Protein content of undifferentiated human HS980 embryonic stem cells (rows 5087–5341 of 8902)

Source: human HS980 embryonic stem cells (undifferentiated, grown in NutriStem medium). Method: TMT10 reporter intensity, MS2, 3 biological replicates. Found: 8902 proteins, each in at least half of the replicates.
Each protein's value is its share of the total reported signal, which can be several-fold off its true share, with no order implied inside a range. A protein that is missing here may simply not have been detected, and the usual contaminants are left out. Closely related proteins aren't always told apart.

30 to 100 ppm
- ABCB10 – ATP-binding cassette sub-family B member 10, mitochondrial [Q9NRK6]
- ABRACL – Costars family protein ABRACL [Q9P1F3]
- APOL2 – Apolipoprotein L2 [J3KQL8]
- APOOL – MICOS complex subunit MIC27 [Q6UXV4]
- ARHGEF6 – Rho guanine nucleotide exchange factor 6 [Q15052]
- ARL6IP5 – PRA1 family protein 3 [O75915]
- ARSA – Arylsulfatase A [P15289]
- ATAD2B – ATPase family AAA domain-containing protein 2B [Q9ULI0]
- AXL – Tyrosine-protein kinase receptor UFO [P30530]
- BCAS3 – BCAS3 microtubule associated cell migration factor [Q9H6U6]
- BCOR – BCL-6 corepressor [Q6W2J9]
- BRMS1L – Breast cancer metastasis-suppressor 1-like protein [Q5PSV4]
- C1orf50 – Uncharacterized protein C1orf50 [Q9BV19]
- C3orf38 – Uncharacterized protein C3orf38 [Q5JPI3]
- CD46 – Membrane cofactor protein [P15529]
- CEP250 – Centrosome-associated protein CEP250 [Q9BV73]
- CIZ1 – Cip1-interacting zinc finger protein [Q9ULV3]
- COA6 – Cytochrome c oxidase assembly factor 6 homolog [Q5JTJ3]
- COQ9 – Ubiquinone biosynthesis protein COQ9, mitochondrial [O75208]
- COX7C – Cytochrome c oxidase subunit 7C, mitochondrial [P15954]
- CPNE2 – Copine-2 [Q96FN4]
- CREB1 – Cyclic AMP-responsive element-binding protein 1 [P16220]
- CRIP1 – Cysteine-rich protein 1 [P50238]
- DCTN5 – Dynactin subunit 5 [Q9BTE1]
- DDX25 – ATP-dependent RNA helicase DDX25 [Q9UHL0]
- DHDDS – Dehydrodolichyl diphosphate synthase complex subunit DHDDS [Q86SQ9]
- DIP2C – Disco-interacting protein 2 homolog C [Q9Y2E4]
- EAF1 – ELL-associated factor 1 [Q96JC9]
- ERVK-5/ERVK-8/ERVK-6/… – Endogenous retrovirus group K member 5 Gag polyprotein [Q9HDB9]
- EXOSC1 – Exosome complex component CSL4 [Q9Y3B2]
- FBXO3 – F-box only protein 3 [Q9UK99]
- FRMD6 – FERM domain-containing protein 6 [Q96NE9]
- FUCA2 – Plasma alpha-L-fucosidase [Q9BTY2]
- GAB1 – GRB2-associated-binding protein 1 [Q13480]
- GDAP1 – Ganglioside-induced differentiation-associated protein 1 [Q8TB36]
- GDF15 – Growth/differentiation factor 15 [Q99988]
- GOLGA1 – Golgin subfamily A member 1 [Q92805]
- IFNGR1 – Interferon gamma receptor 1 [P15260]
- INTS14 – Integrator complex subunit 14 [Q96SY0]
- IPO13 – Importin-13 [O94829]
- IRS1 – Insulin receptor substrate 1 [P35568]
- ITCH – E3 ubiquitin-protein ligase Itchy homolog [Q96J02]
- KANSL3 – KAT8 regulatory NSL complex subunit 3 [Q9P2N6]
- KIAA1755 – Uncharacterized protein KIAA1755 [Q5JYT7]
- KIAA2013 – Uncharacterized protein KIAA2013 [Q8IYS2]
- L3MBTL3 – Lethal(3)malignant brain tumor-like protein 3 [Q96JM7]
- LAMP1 – Lysosome-associated membrane glycoprotein 1 [P11279]
- LAMTOR4 – Ragulator complex protein LAMTOR4 [Q0VGL1]
- LDB1 – LIM domain-binding protein 1 [Q86U70]
- LENG8 – Leukocyte receptor cluster member 8 [Q96PV6]
- LZTR1 – Leucine-zipper-like transcriptional regulator 1 [Q8N653]
- MCC – Colorectal mutant cancer protein [P23508]
- MKKS – Alternative protein MKKS [Q9HB66]
- MLYCD – Malonyl-CoA decarboxylase, mitochondrial [O95822]
- MRFAP1 – MORF4 family-associated protein 1 [Q9Y605]
- MRPS28 – Small ribosomal subunit protein bS1m [Q9Y2Q9]
- MRPS33 – Small ribosomal subunit protein mS33 [Q9Y291]
- MSI2 – RNA-binding protein Musashi homolog 2 [Q96DH6]
- MXRA7 – Matrix-remodeling-associated protein 7 [P84157]
- NCAM1 – Neural cell adhesion molecule 1 [H7BYX6]
- NCS1 – Neuronal calcium sensor 1 [P62166]
- NDUFA8 – NADH dehydrogenase [ubiquinone] 1 alpha subcomplex subunit 8 [P51970]
- NDUFS6 – NADH dehydrogenase [ubiquinone] iron-sulfur protein 6, mitochondrial [O75380]
- NDUFS8 – NADH dehydrogenase [ubiquinone] iron-sulfur protein 8, mitochondrial [O00217]
- NOL7 – U3 small nucleolar RNA-associated protein NOL7 [Q9UMY1]
- NSMAF – Protein FAN [Q92636]
- NUS1 – Dehydrodolichyl diphosphate synthase complex subunit NUS1 [Q96E22]
- PAFAH2 – Platelet-activating factor acetylhydrolase 2, cytoplasmic [Q99487]
- PAGR1 – PAXIP1-associated glutamate-rich protein 1 [Q9BTK6]
- PALM – Paralemmin-1 [O75781]
- PCMTD2 – Protein-L-isoaspartate O-methyltransferase domain-containing protein 2 [Q9NV79]
- PDE4DIP – Myomegalin [Q5VU43]
- PJA2 – E3 ubiquitin-protein ligase Praja-2 [O43164]
- PLD2 – Phospholipase D2 [O14939]
- POLR2D – DNA-directed RNA polymerase II subunit RPB4 [O15514]
- PON2 – Serum paraoxonase/arylesterase 2 [Q15165]
- PPOX – Protoporphyrinogen oxidase [P50336]
- PRKACB – cAMP-dependent protein kinase catalytic subunit beta [P22694]
- PTGS1 – Prostaglandin G/H synthase 1 [P23219]
- PTPN9 – Tyrosine-protein phosphatase non-receptor type 9 [P43378]
- RCOR3 – REST corepressor 3 [Q9P2K3]
- RRM2B – Ribonucleoside-diphosphate reductase subunit M2 B [Q7LG56]
- SARAF – Store-operated calcium entry-associated regulatory factor [Q96BY9]
- SCG3 – Secretogranin-3 [Q8WXD2]
- SDC4 – Syndecan-4 [P31431]
- SH3PXD2A – SH3 and PX domain-containing protein 2A [Q5TCZ1]
- SIKE1 – Suppressor of IKBKE 1 [Q9BRV8]
- SLC25A20 – Mitochondrial carnitine/acylcarnitine carrier protein [O43772]
- SLC7A6OS – Probable RNA polymerase II nuclear localization protein SLC7A6OS [Q96CW6]
- SNAPIN – SNARE-associated protein Snapin [O95295]
- SOAT1 – Sterol O-acyltransferase 1 [P35610]
- SSNA1 – Microtubule nucleation factor SSNA1 [O43805]
- STK11IP – Serine/threonine-protein kinase 11-interacting protein [Q8N1F8]
- STK33 – Serine/threonine-protein kinase 33 [Q9BYT3]
- TBC1D24 – TBC1 domain family member 24 [Q9ULP9]
- TFPI2 – Tissue factor pathway inhibitor 2 [P48307]
- TLE1 – Transducin-like enhancer protein 1 [Q04724]
- TMEM9 – Proton-transporting V-type ATPase complex assembly regulator TMEM9 [Q9P0T7]
- TOR1B – Torsin-1B [O14657]
- TPRKB – EKC/KEOPS complex subunit TPRKB [Q9Y3C4]
- TRAPPC9 – Trafficking protein particle complex subunit 9 [Q96Q05]
- TSEN34 – tRNA-splicing endonuclease subunit Sen34 [Q9BSV6]
- TTC12 – Tetratricopeptide repeat protein 12 [Q9H892]
- TTC4 – Tetratricopeptide repeat protein 4 [O95801]
- UFC1 – Ubiquitin-fold modifier-conjugating enzyme 1 [Q9Y3C8]
- UPRT – Uracil phosphoribosyltransferase homolog [Q96BW1]
- USP13 – Ubiquitin carboxyl-terminal hydrolase 13 [Q92995]
- VEZF1 – Vascular endothelial zinc finger 1 [Q14119]
- VPS13D – Intermembrane lipid transfer protein VPS13D [Q5THJ4]
- VPS37B – Vacuolar protein sorting-associated protein 37B [Q9H9H4]
- VTI1A – Vesicle transport through interaction with t-SNAREs homolog 1A [Q96AJ9]
- WASH3P/WASH2P/WASHC1 – Putative WAS protein family homolog 3 [C4AMC7]
- ZNF219 – Zinc finger protein 219 [Q9P2Y4]
- ZNFX1 – NFX1-type zinc finger-containing protein 1 [Q9P2E3]

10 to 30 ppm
- ACTR6 – Actin-related protein 6 [Q9GZN1]
- ALKBH4 – Alpha-ketoglutarate-dependent dioxygenase alkB homolog 4 [Q9NXW9]
- AMOT – Angiomotin [Q4VCS5]
- ANKRD13A – Ankyrin repeat domain-containing protein 13A [Q8IZ07]
- ANKRD27 – Ankyrin repeat domain-containing protein 27 [Q96NW4]
- AP5Z1 – AP-5 complex subunit zeta-1 [O43299]
- APOO – MICOS complex subunit MIC26 [Q9BUR5]
- ARHGDIB – Rho GDP-dissociation inhibitor 2 [P52566]
- ARL2BP – ADP-ribosylation factor-like protein 2-binding protein [Q9Y2Y0]
- ATAD2 – ATPase family AAA domain-containing protein 2 [Q6PL18]
- BLTP3A – Bridge-like lipid transfer protein family member 3A [Q6BDS2]
- BOLA2 – BolA-like protein 2 [Q9H3K6]
- CACUL1 – CDK2-associated and cullin domain-containing protein 1 [Q86Y37]
- CALCOCO2 – Calcium-binding and coiled-coil domain-containing protein 2 [Q13137]
- CAMLG – Guided entry of tail-anchored proteins factor CAMLG [P49069]
- CARNMT1 – Carnosine N-methyltransferase [Q8N4J0]
- CCND1 – G1/S-specific cyclin-D1 [P24385]
- CCNH – Cyclin-H [P51946]
- CD74 – HLA class II histocompatibility antigen gamma chain [P04233]
- CDC25C – M-phase inducer phosphatase 3 [P30307]
- CHCHD6 – MICOS complex subunit MIC25 [Q9BRQ6]
- CLEC3B – Tetranectin [P05452]
- CNOT6L – CCR4-NOT transcription complex subunit 6-like [Q96LI5]
- CRAT – Carnitine O-acetyltransferase [P43155]
- CTU1 – Cytoplasmic tRNA 2-thiolation protein 1 [Q7Z7A3]
- DCBLD2 – Discoidin, CUB and LCCL domain-containing protein 2 [Q96PD2]
- DECR2 – Peroxisomal 2,4-dienoyl-CoA reductase [(3E)-enoyl-CoA-producing] [Q9NUI1]
- DGKE – Diacylglycerol kinase epsilon [P52429]
- DHX35 – Probable ATP-dependent RNA helicase DHX35 [Q9H5Z1]
- DMAC1 – Distal membrane-arm assembly complex protein 1 [Q96GE9]
- DMD – Dystrophin [P11532]
- EAPP – E2F-associated phosphoprotein [Q56P03]
- EIPR1 – EARP and GARP complex-interacting protein 1 [Q53HC9]
- ERF – ETS domain-containing transcription factor ERF [P50548]
- ERGIC2 – Endoplasmic reticulum-Golgi intermediate compartment protein 2 [Q96RQ1]
- FASTKD1 – FAST kinase domain-containing protein 1, mitochondrial [Q53R41]
- FCF1 – rRNA-processing protein FCF1 homolog [Q9Y324]
- FOXK2 – Forkhead box protein K2 [Q01167]
- FOXO4 – Forkhead box protein O4 [P98177]
- GALNS – N-acetylgalactosamine-6-sulfatase [P34059]
- GATD1 – Glutamine amidotransferase-like class 1 domain-containing protein 1 [Q8NB37]
- GEMIN2 – Gem-associated protein 2 [O14893]
- GPAA1 – GPI-anchor transamidase component GPAA1 [O43292]
- GPRC5C – G-protein coupled receptor family C group 5 member C [Q9NQ84]
- GPX7 – Glutathione peroxidase 7 [Q96SL4]
- GSTZ1 – Maleylacetoacetate isomerase [O43708]
- GTPBP2 – GTP-binding protein 2 [Q9BX10]
- HACD2 – Very-long-chain (3R)-3-hydroxyacyl-CoA dehydratase 2 [Q6Y1H2]
- HAGH – Hydroxyacylglutathione hydrolase, mitochondrial [Q16775]
- HDAC5 – Histone deacetylase 5 [Q9UQL6]
- HIVEP1 – Zinc finger protein 40 [P15822]
- HPGD – 15-hydroxyprostaglandin dehydrogenase [NAD(+)] [P15428]
- IRAK4 – Interleukin-1 receptor-associated kinase 4 [Q9NWZ3]
- JAM3 – Junctional adhesion molecule C [Q9BX67]
- JCAD – Junctional cadherin 5-associated protein [Q9P266]
- JMY – Junction-mediating and -regulatory protein [Q8N9B5]
- LAMTOR2 – Ragulator complex protein LAMTOR2 [Q9Y2Q5]
- LMAN2L – VIP36-like protein [Q9H0V9]
- LNPEP – Leucyl-cystinyl aminopeptidase [Q9UIQ6]
- LRCH2 – Leucine-rich repeat and calponin homology domain-containing protein 2 [Q5VUJ6]
- LZTS1 – Leucine zipper putative tumor suppressor 1 [Q9Y250]
- MAFG – Transcription factor MafG [O15525]
- MBD4 – Methyl-CpG-binding domain protein 4 [O95243]
- MCL1 – Induced myeloid leukemia cell differentiation protein Mcl-1 [Q07820]
- MND1 – Meiotic nuclear division protein 1 homolog [Q9BWT6]
- MPP2 – MAGUK p55 subfamily member 2 [Q14168]
- MRPL13 – Large ribosomal subunit protein uL13m [Q9BYD1]
- MRPL21 – Large ribosomal subunit protein bL21m [Q7Z2W9]
- MRPL35 – Large ribosomal subunit protein bL35m [Q9NZE8]
- MRPL53 – Large ribosomal subunit protein mL53 [Q96EL3]
- MRPS24 – Small ribosomal subunit protein uS3m [Q96EL2]
- MVK – Mevalonate kinase [Q03426]
- MYO5C – Unconventional myosin-Vc [Q9NQX4]
- NEB – Nebulin [P20929]
- NFX1 – Transcriptional repressor NF-X1 [Q12986]
- NIPSNAP3A – Protein NipSnap homolog 3A [Q9UFN0]
- NOTCH1 – Neurogenic locus notch homolog protein 1 [P46531]
- NUDT1 – Oxidized purine nucleoside triphosphate hydrolase [P36639]
- NUDT12 – NAD-capped RNA hydrolase NUDT12 [Q9BQG2]
- NUFIP1 – FMR1-interacting protein NUFIP1 [Q9UHK0]
- NYNRIN – Protein NYNRIN [Q9P2P1]
- OPLAH – 5-oxoprolinase [O14841]
- P3H4 – Endoplasmic reticulum protein SC65 [Q92791]
- PARVB – Beta-parvin [Q9HBI1]
- PCGF6 – Polycomb group RING finger protein 6 [Q9BYE7]
- PFDN4 – Prefoldin subunit 4 [Q9NQP4]
- PHF14 – PHD finger protein 14 [O94880]
- PIAS1 – E3 SUMO-protein ligase PIAS1 [O75925]
- PLCD1 – 1-phosphatidylinositol 4,5-bisphosphate phosphodiesterase delta-1 [P51178]
- PLPP3 – Phospholipid phosphatase 3 [O14495]
- PMM1 – Phosphomannomutase 1 [Q92871]
- PPP1R2/PPP1R2B – Protein phosphatase inhibitor 2 [P41236]
- PROSER1 – Proline and serine-rich protein 1 [Q86XN7]
- PTAR1 – Protein prenyltransferase alpha subunit repeat-containing protein 1 [Q7Z6K3]
- PUS7L – Pseudouridylate synthase PUS7L [Q9H0K6]
- PYCR3 – Pyrroline-5-carboxylate reductase 3 [Q53H96]
- RAB39B – Ras-related protein Rab-39B [Q96DA2]
- RECK – Reversion-inducing cysteine-rich protein with Kazal motifs [O95980]
- RENBP – N-acylglucosamine 2-epimerase [P51606]
- RFT1 – Man(5)GlcNAc(2)-PP-dolichol translocation protein RFT1 [Q96AA3]
- RPS4Y1 – Small ribosomal subunit protein eS4, Y isoform 1 [P22090]
- SCAMP4 – Secretory carrier-associated membrane protein 4 [Q969E2]
- SDC1 – Syndecan-1 [P18827]
- SECISBP2 – Selenocysteine insertion sequence-binding protein 2 [Q96T21]
- SHARPIN – Sharpin [Q9H0F6]
- SHOC2 – Leucine-rich repeat protein SHOC-2 [Q9UQ13]
- SLBP – Histone RNA hairpin-binding protein [Q14493]
- SLC35A4 – SLC35A4 upstream open reading frame protein [L0R6Q1]
- SNRNP27 – U4/U6.U5 small nuclear ribonucleoprotein 27 kDa protein [Q8WVK2]
- SP4 – Transcription factor Sp4 [Q02446]
- SPG21 – Maspardin [Q9NZD8]
- SSR1 – Translocon-associated protein subunit alpha [P43307]
- STK3 – Serine/threonine-protein kinase 3 [Q13188]
- SUPT4H1 – Transcription elongation factor SPT4 [P63272]
- SYNJ1 – Synaptojanin-1 [O43426]
- TBC1D17 – TBC1 domain family member 17 [Q9HA65]
- TEAD4 – Transcriptional enhancer factor TEF-3 [Q15561]
- TEFM – Transcription elongation factor, mitochondrial [Q96QE5]
- THY1 – Thy-1 membrane glycoprotein [P04216]
- TMCC3 – Transmembrane and coiled-coil domain protein 3 [Q9ULS5]
- TMEM263 – Transmembrane protein 263 [Q8WUH6]
- TRIM21 – E3 ubiquitin-protein ligase TRIM21 [P19474]
- TRIM59 – Tripartite motif-containing protein 59 [Q8IWR1]
- TSR3 – 18S rRNA aminocarboxypropyltransferase [Q9UJK0]
- TXN2 – Thioredoxin, mitochondrial [Q99757]
- UBE2G2 – Ubiquitin-conjugating enzyme E2 G2 [P60604]
- UBXN6 – UBX domain-containing protein 6 [Q9BZV1]
- UGCG – Ceramide glucosyltransferase [Q16739]
- VAMP5 – Vesicle-associated membrane protein 5 [O95183]
- VRK3 – Serine/threonine-protein kinase VRK3 [Q8IV63]
- WARS2 – Tryptophan--tRNA ligase, mitochondrial [Q9UGM6]
- WDR20 – WD repeat-containing protein 20 [Q8TBZ3]
- WEE1 – Wee1-like protein kinase [P30291]
- ZBTB33 – Transcriptional regulator Kaiso [Q86T24]
- ZCRB1 – Zinc finger CCHC-type and RNA-binding motif-containing protein 1 [Q8TBF4]
- ZDHHC5 – Palmitoyltransferase ZDHHC5 [Q9C0B5]
- ZMYM1 – Zinc finger MYM-type protein 1 [Q5SVZ6]
- ZNF131 – Zinc finger protein 131 [P52739]
- ZNF292 – Zinc finger protein 292 [O60281]
- ZNF600 – Zinc finger protein 600 [Q6ZNG1]
- ZNF830 – Zinc finger protein 830 [Q96NB3]